Title: Mus musculus Forkhead box protein N3 (Foxn3) [Q499D0]

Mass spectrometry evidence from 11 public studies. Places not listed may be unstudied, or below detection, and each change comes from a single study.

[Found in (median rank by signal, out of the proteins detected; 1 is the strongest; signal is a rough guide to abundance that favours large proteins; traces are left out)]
* B cells  #4000 of 6800 (2 studies, 3900 to 4100)
* microglia  #4200 of 7000 (1 study)

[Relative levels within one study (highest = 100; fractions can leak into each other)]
* fractions of neural stem cells: nucleus 100, whole 15, cytosol 4

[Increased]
* anti-CD40 + IL-4 (40 h) vs naive, in B cells purified from lymph nodes of adult C57BL/6 mice: 3.1x (n=3)
* anti-IgM + IL-4 (40 h) vs naive, in B cells purified from lymph nodes of adult C57BL/6 mice: 3.4x (n=3)

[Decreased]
* LPS + IL-4 stimulation vs naive, in primary B cells from mouse lymph nodes, activated in culture: 3.2x (n=3)
* anti-IgM + anti-CD40 (40 h) vs naive, in B cells purified from lymph nodes of adult C57BL/6 mice: 2.7x (n=3)
* methyl beta-cyclodextrin (24 h) vs vehicle, in membrane fraction of bone marrow cells from INR leukemic mice cultured ex vivo: 1.6x (n=3)
* CD3/CD28 activation for 24 h vs non-stimulated, empty vector, in primary CD4+ T cells from mice transduced with an empty vector: 2.3x (n=4)
* CD3/CD28 activation for 48 h vs non-stimulated, empty vector, in primary CD4+ T cells from mice transduced with an empty vector: 3.4x (n=4)
* CD3/CD28 stimulation for 48 h vs not stimulated, Foxk1 knockout, in CD8+ T cells from wild-type mice: 2.3x (n=4)
* cold (5 °C) vs thermoneutral (30 °C), 3 weeks, in subcutaneous white adipose tissue of male C57BL/6J mice: 1.8x (n=5)

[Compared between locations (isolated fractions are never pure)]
* nucleus vs whole cell input, in mouse neural stem cells: 7x higher (n=4)
* nucleus vs cytosol, in mouse neural stem cells: 20x higher (n=4)

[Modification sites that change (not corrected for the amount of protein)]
* S242 phosphorylation (Q499D0): etoposide (0.5 µM, 4 h) vs untreated, in mouse embryonic stem cells grown in SILAC medium: 2.2x lower (n=2)
* S85 phosphorylation (Q499D0): Ybx1 shRNA knockdown vs non-targeting shRNA, in mouse Ba/F3 pro-B cells expressing JAK2 V617F: 2.2x lower (n=4)
* S85 phosphorylation (Q499D0): 72 h of epiblast-like cell induction vs untreated, in mouse embryonic stem cells (E14TG2a) differentiated towards epiblast-like cells: 2.7x higher (n=4)
* S97 phosphorylation (Q499D0): 72 h of epiblast-like cell induction vs untreated, in mouse embryonic stem cells (E14TG2a) differentiated towards epiblast-like cells: 2.5x higher (n=4)